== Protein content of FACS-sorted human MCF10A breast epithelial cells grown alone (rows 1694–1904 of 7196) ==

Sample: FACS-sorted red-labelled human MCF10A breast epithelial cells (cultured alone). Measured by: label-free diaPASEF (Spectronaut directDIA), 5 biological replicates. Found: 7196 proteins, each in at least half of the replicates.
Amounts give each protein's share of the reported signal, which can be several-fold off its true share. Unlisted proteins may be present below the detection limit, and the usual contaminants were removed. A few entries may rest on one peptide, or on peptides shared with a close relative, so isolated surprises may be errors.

- RAB5A (Ras-related protein Rab-5A) [97 ppm]
- KYAT3 (Kynurenine--oxoglutarate transaminase 3) [97 ppm]
- EEA1 (Early endosome antigen 1) [97 ppm]
- PTGR1 (Prostaglandin reductase 1) [97 ppm]
- RPF2 (Ribosome production factor 2 homolog) [97 ppm]
- NEDD4L (E3 ubiquitin-protein ligase NEDD4-like) [96 ppm]
- COQ9 (Ubiquinone biosynthesis protein COQ9, mitochondrial) [96 ppm]
- GPX4 (Phospholipid hydroperoxide glutathione peroxidase GPX4) [96 ppm]
- THG1L (Probable tRNA(His) guanylyltransferase) [96 ppm]
- ANAPC7 (Anaphase-promoting complex subunit 7) [96 ppm]
- DNAJC2 (DnaJ homolog subfamily C member 2) [96 ppm]
- AKR1A1 (Aldo-keto reductase family 1 member A1) [96 ppm]
- CD55 (Complement decay-accelerating factor) [96 ppm]
- RBM10 (RNA-binding protein 10) [96 ppm]
- ABI1 (Abl interactor 1) [96 ppm]
- CPT2 (Carnitine O-palmitoyltransferase 2, mitochondrial) [96 ppm]
- ACOT11 (Acyl-coenzyme A thioesterase 11) [96 ppm]
- TMEM167A (Protein kish-A) [96 ppm]
- NDRG3 (Protein NDRG3) [96 ppm]
- RABL6 (Rab-like protein 6) [96 ppm]
- DHX57 (Putative ATP-dependent RNA helicase DHX57) [96 ppm]
- BOLA2 (BolA-like protein 2) [96 ppm]
- ELAC2 (Zinc phosphodiesterase ELAC protein 2) [95 ppm]
- SIGMAR1 (Sigma non-opioid intracellular receptor 1) [95 ppm]
- MPDU1 (Mannose-P-dolichol utilization defect 1 protein) [95 ppm]
- UTP15 (U3 small nucleolar RNA-associated protein 15 homolog) [95 ppm]
- PUM3 (Pumilio homolog 3) [95 ppm]
- RDH11 (Retinol dehydrogenase 11) [95 ppm]
- SEC23IP (SEC23-interacting protein) [95 ppm]
- UFD1 (Ubiquitin recognition factor in ER-associated degradation protein 1) [95 ppm]
- NAPRT (Nicotinate phosphoribosyltransferase) [95 ppm]
- MRE11 (Double-strand break repair protein MRE11) [95 ppm]
- MT-ND1 (NADH-ubiquinone oxidoreductase chain 1) [95 ppm]
- DTD1 (D-aminoacyl-tRNA deacylase 1) [94 ppm]
- RBM34 (RNA-binding protein 34) [94 ppm]
- ARAF (Serine/threonine-protein kinase A-Raf) [94 ppm]
- TOR1AIP1 (Torsin-1A-interacting protein 1) [94 ppm]
- TRA2A (Transformer-2 protein homolog alpha) [94 ppm]
- CCAR1 (Cell division cycle and apoptosis regulator protein 1) [94 ppm]
- AIP (AH receptor-interacting protein) [94 ppm]
- ARF5 (ADP-ribosylation factor 5) [94 ppm]
- HDAC1 (Histone deacetylase 1) [94 ppm]
- OGA (Protein O-GlcNAcase) [93 ppm]
- FAM83H (Protein FAM83H) [93 ppm]
- MTX1 (Metaxin-1) [93 ppm]
- ZC3H15 (Zinc finger CCCH domain-containing protein 15) [93 ppm]
- MYO6 (Unconventional myosin-VI) [93 ppm]
- ATP2B4 (Plasma membrane calcium-transporting ATPase 4) [93 ppm]
- DYNC2LI1 (Cytoplasmic dynein 2 light intermediate chain 1) [93 ppm]
- STEAP3 (Metalloreductase STEAP3) [93 ppm]
- RBX1 (E3 ubiquitin-protein ligase RBX1) [93 ppm]
- GLYR1 (Cytokine-like nuclear factor N-PAC) [93 ppm]
- COPS5 (COP9 signalosome complex subunit 5) [93 ppm]
- H1-0 (Histone H1.0) [93 ppm]
- NHP2 (H/ACA ribonucleoprotein complex subunit 2) [93 ppm]
- MSH6 (DNA mismatch repair protein Msh6) [93 ppm]
- VPS4B (Vacuolar protein sorting-associated protein 4B) [93 ppm]
- RAVER1 (Ribonucleoprotein PTB-binding 1) [93 ppm]
- QDPR (Dihydropteridine reductase) [92 ppm]
- EMC1 (ER membrane protein complex subunit 1) [92 ppm]
- EDC4 (Enhancer of mRNA-decapping protein 4) [92 ppm]
- FERMT1 (Fermitin family homolog 1) [92 ppm]
- RAB3GAP1 (Rab3 GTPase-activating protein catalytic subunit) [92 ppm]
- GMDS (GDP-mannose 4,6 dehydratase) [92 ppm]
- MEMO1 (Protein MEMO1) [92 ppm]
- PPIL1 (Peptidyl-prolyl cis-trans isomerase-like 1) [92 ppm]
- TBCB (Tubulin-folding cofactor B) [92 ppm]
- SACM1L (Phosphatidylinositol-3-phosphatase SAC1) [92 ppm]
- RAB32 (Ras-related protein Rab-32) [91 ppm]
- L2HGDH (L-2-hydroxyglutarate dehydrogenase, mitochondrial) [91 ppm]
- DDX24 (ATP-dependent RNA helicase DDX24) [91 ppm]
- PGLS (6-phosphogluconolactonase) [91 ppm]
- LRPAP1 (Alpha-2-macroglobulin receptor-associated protein) [91 ppm]
- PRKRA (Interferon-inducible double-stranded RNA-dependent protein kinase activator A) [91 ppm]
- LIN7A (Protein lin-7 homolog A) [91 ppm]
- ACACB (Acetyl-CoA carboxylase 2) [91 ppm]
- MRPS35 (Small ribosomal subunit protein mS35) [91 ppm]
- MMUT (Methylmalonyl-CoA mutase, mitochondrial) [91 ppm]
- EMC7 (Endoplasmic reticulum membrane protein complex subunit 7) [91 ppm]
- VTA1 (Vacuolar protein sorting-associated protein VTA1 homolog) [91 ppm]
- XPO5 (Exportin-5) [91 ppm]
- UTP11 (Probable U3 small nucleolar RNA-associated protein 11) [91 ppm]
- RPRD1B (Regulation of nuclear pre-mRNA domain-containing protein 1B) [91 ppm]
- FLII (Protein flightless-1 homolog) [91 ppm]
- CCDC43 (Coiled-coil domain-containing protein 43) [91 ppm]
- UTP4 (U3 small nucleolar RNA-associated protein 4 homolog) [91 ppm]
- DRG1 (Developmentally-regulated GTP-binding protein 1) [91 ppm]
- RAB3GAP2 (Rab3 GTPase-activating protein non-catalytic subunit) [90 ppm]
- UTP6 (U3 small nucleolar RNA-associated protein 6 homolog) [90 ppm]
- TM9SF2 (Transmembrane 9 superfamily member 2) [90 ppm]
- CBX5 (Chromobox protein homolog 5) [90 ppm]
- ECPAS (Proteasome adapter and scaffold protein ECM29) [90 ppm]
- ASNS (Asparagine synthetase [glutamine-hydrolyzing]) [90 ppm]
- RAB22A (Ras-related protein Rab-22A) [90 ppm]
- GAPVD1 (GTPase-activating protein and VPS9 domain-containing protein 1) [90 ppm]
- SPCS1 (Signal peptidase complex subunit 1) [90 ppm]
- CARHSP1 (Calcium-regulated heat-stable protein 1) [90 ppm]
- GORASP2 (Golgi reassembly-stacking protein 2) [90 ppm]
- MRPS23 (Small ribosomal subunit protein mS23) [90 ppm]
- PRXL2A (Peroxiredoxin-like 2A) [90 ppm]
- ATP6V1C1 (V-type proton ATPase subunit C 1) [90 ppm]
- PRPF4 (U4/U6 small nuclear ribonucleoprotein Prp4) [90 ppm]
- RPS29 (Small ribosomal subunit protein uS14) [90 ppm]
- NDUFAF4 (NADH dehydrogenase [ubiquinone] 1 alpha subcomplex assembly factor 4) [90 ppm]
- CHMP2A (Charged multivesicular body protein 2a) [90 ppm]
- NXF1 (Nuclear RNA export factor 1) [89 ppm]
- PUM2 (Pumilio homolog 2) [89 ppm]
- SRXN1 (Sulfiredoxin-1) [89 ppm]
- CHCHD2 (Coiled-coil-helix-coiled-coil-helix domain-containing protein 2) [89 ppm]
- NOL6 (Nucleolar protein 6) [89 ppm]
- MAK16 (Protein MAK16 homolog) [89 ppm]
- UPP1 (Uridine phosphorylase 1) [89 ppm]
- EXOSC8 (Exosome complex component RRP43) [89 ppm]
- PITHD1 (PITH domain-containing protein 1) [89 ppm]
- WDR5 (WD repeat-containing protein 5) [88 ppm]
- MRPL19 (Large ribosomal subunit protein bL19m) [88 ppm]
- RRP1B (Ribosomal RNA processing protein 1 homolog B) [88 ppm]
- TATDN1 (Deoxyribonuclease TATDN1) [88 ppm]
- KLC1 (Kinesin light chain 1) [88 ppm]
- YES1 (Tyrosine-protein kinase Yes) [88 ppm]
- NUFIP2 (FMR1-interacting protein NUFIP2) [88 ppm]
- SERPINB6 (Serpin B6) [88 ppm]
- ILK (Scaffold protein ILK) [88 ppm]
- MLKL (Mixed lineage kinase domain-like protein) [88 ppm]
- ELOC (Elongin-C) [88 ppm]
- NUP54 (Nucleoporin p54) [88 ppm]
- FCF1 (rRNA-processing protein FCF1 homolog) [88 ppm]
- LARP4B (La-related protein 4B) [88 ppm]
- RAB8A (Ras-related protein Rab-8A) [88 ppm]
- PPP6C (Serine/threonine-protein phosphatase 6 catalytic subunit) [88 ppm]
- HDAC8 (Histone deacetylase 8) [87 ppm]
- HSPBP1 (Hsp70-binding protein 1) [87 ppm]
- SCPEP1 (Retinoid-inducible serine carboxypeptidase) [87 ppm]
- PHF6 (PHD finger protein 6) [87 ppm]
- ZNF207 (BUB3-interacting and GLEBS motif-containing protein ZNF207) [87 ppm]
- ERH (Enhancer of rudimentary homolog) [87 ppm]
- SGTA (Small glutamine-rich tetratricopeptide repeat-containing protein alpha) [87 ppm]
- PLOD2 (Procollagen-lysine,2-oxoglutarate 5-dioxygenase 2) [87 ppm]
- DNAJC19 (Mitochondrial import inner membrane translocase subunit TIM14) [87 ppm]
- SART1 (U4/U6.U5 tri-snRNP-associated protein 1) [87 ppm]
- MYO1D (Unconventional myosin-Id) [87 ppm]
- TMX2 (Thioredoxin-related transmembrane protein 2) [87 ppm]
- UTP14A (U3 small nucleolar RNA-associated protein 14 homolog A) [86 ppm]
- MRPS18A (Large ribosomal subunit protein mL66) [86 ppm]
- METAP1 (Methionine aminopeptidase 1) [86 ppm]
- SMARCC1 (SWI/SNF complex subunit SMARCC1) [86 ppm]
- MRPS25 (Small ribosomal subunit protein mS25) [86 ppm]
- INTS3 (Integrator complex subunit 3) [86 ppm]
- NIPSNAP2 (Protein NipSnap homolog 2) [86 ppm]
- NDUFV2 (NADH dehydrogenase [ubiquinone] flavoprotein 2, mitochondrial) [86 ppm]
- RMDN1 (Regulator of microtubule dynamics protein 1) [86 ppm]
- UGDH (UDP-glucose 6-dehydrogenase) [86 ppm]
- ACSF3 (Malonate--CoA ligase ACSF3, mitochondrial) [86 ppm]
- MIA3 (Transport and Golgi organization protein 1 homolog) [86 ppm]
- PCYT1A (Choline-phosphate cytidylyltransferase A) [86 ppm]
- SULT1A3/SULT1A4 (Sulfotransferase 1A3) [85 ppm]
- RANBP3 (Ran-binding protein 3) [85 ppm]
- LRRFIP2 (Leucine-rich repeat flightless-interacting protein 2) [85 ppm]
- DAD1 (Dolichyl-diphosphooligosaccharide--protein glycosyltransferase subunit DAD1) [85 ppm]
- NUP85 (Nuclear pore complex protein Nup85) [85 ppm]
- HSDL2 (Hydroxysteroid dehydrogenase-like protein 2) [85 ppm]
- MAPRE3 (Microtubule-associated protein RP/EB family member 3) [85 ppm]
- APPL1 (DCC-interacting protein 13-alpha) [85 ppm]
- TBL2 (Transducin beta-like protein 2) [85 ppm]
- RAC2 (Ras-related C3 botulinum toxin substrate 2) [85 ppm]
- PLOD1 (Procollagen-lysine,2-oxoglutarate 5-dioxygenase 1) [85 ppm]
- FHL1 (Four and a half LIM domains protein 1) [85 ppm]
- NOC4L (Nucleolar complex protein 4 homolog) [85 ppm]
- EXOC4 (Exocyst complex component 4) [85 ppm]
- NUMB (Protein numb homolog) [85 ppm]
- FAM114A2 (Protein FAM114A2) [85 ppm]
- RBM12 (RNA-binding protein 12) [85 ppm]
- SH3BGRL3 (SH3 domain-binding glutamic acid-rich-like protein 3) [85 ppm]
- FLAD1 (FAD synthase) [85 ppm]
- SLC25A22 (Mitochondrial glutamate carrier 1) [85 ppm]
- ARL2 (ADP-ribosylation factor-like protein 2) [85 ppm]
- HMBS (Porphobilinogen deaminase) [85 ppm]
- SHTN1 (Shootin-1) [84 ppm]
- CNOT1 (CCR4-NOT transcription complex subunit 1) [84 ppm]
- CHMP1B (Charged multivesicular body protein 1b) [84 ppm]
- LYN (Tyrosine-protein kinase Lyn) [84 ppm]
- SPTBN2 (Spectrin beta chain, non-erythrocytic 2) [84 ppm]
- PRPF6 (Pre-mRNA-processing factor 6) [84 ppm]
- SMARCA4 (SWI/SNF-related matrix-associated actin-dependent regulator of chromatin subfamily A member 4) [84 ppm]
- NCAPD2 (Condensin complex subunit 1) [84 ppm]
- FKBP10 (Peptidyl-prolyl cis-trans isomerase FKBP10) [84 ppm]
- AARSD1 (Alanyl-tRNA editing protein Aarsd1) [83 ppm]
- PDIA5 (Protein disulfide-isomerase A5) [83 ppm]
- MCMBP (Mini-chromosome maintenance complex-binding protein) [83 ppm]
- NUDCD2 (NudC domain-containing protein 2) [83 ppm]
- POLR1D (Protein POLR1D, isoform 2) [83 ppm]
- RANBP2 (E3 SUMO-protein ligase RanBP2) [83 ppm]
- LSM8 (U6 snRNA-associated Sm-like protein LSm8) [83 ppm]
- TUSC1 (Tumor suppressor candidate gene 1 protein) [83 ppm]
- GPHN (Gephyrin) [83 ppm]
- RPL7L1 (Ribosomal protein uL30-like) [83 ppm]
- DCTN1 (Dynactin subunit 1) [83 ppm]
- PPP1CB (Serine/threonine-protein phosphatase PP1-beta catalytic subunit) [83 ppm]
- MRI1 (Methylthioribose-1-phosphate isomerase) [83 ppm]
- CD2AP (CD2-associated protein) [83 ppm]
- CHERP (Calcium homeostasis endoplasmic reticulum protein) [83 ppm]
- RPS21 (Small ribosomal subunit protein eS21) [83 ppm]
- AMPD2 (AMP deaminase 2) [83 ppm]
- SMNDC1 (Survival of motor neuron-related-splicing factor 30) [83 ppm]
- AASDHPPT (L-aminoadipate-semialdehyde dehydrogenase-phosphopantetheinyl transferase) [83 ppm]
- RRP15 (RRP15-like protein) [83 ppm]
- ARHGEF2 (Rho guanine nucleotide exchange factor 2) [83 ppm]
- PML (Protein PML) [83 ppm]
- DHX16 (Pre-mRNA-splicing factor ATP-dependent RNA helicase DHX16) [82 ppm]
- SCAMP3 (Secretory carrier-associated membrane protein 3) [82 ppm]
- ATP6V0C (V-type proton ATPase 16 kDa proteolipid subunit c) [82 ppm]